# glpQ glycerophosphoryl diester phosphodiesterase periplasmic precursor, Salmonella enterica

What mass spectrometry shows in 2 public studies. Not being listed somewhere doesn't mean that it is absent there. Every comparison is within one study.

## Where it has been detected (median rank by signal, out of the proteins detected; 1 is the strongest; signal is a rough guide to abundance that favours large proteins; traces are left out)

- cultured cells — #190 of 1600 (2 studies, 42 to 330)

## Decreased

- Salmonella enterica serovar Typhimurium SL1344 cultures grown in LB 0.3 M NaCl for 4 h; 1 mM indole vs mock: 1.3-fold (n=4)
- Salmonella enterica serovar Typhimurium SL1344 cultures grown in LB 0.3 M NaCl for 4 h; 1 mM 3-methylindole vs mock: 1.4-fold (n=4)
- Salmonella enterica serovar Typhimurium SL1344 cultures grown in LB 0.3 M NaCl for 4 h; 1 mM 7-methylindole vs mock: 1.5-fold (n=4)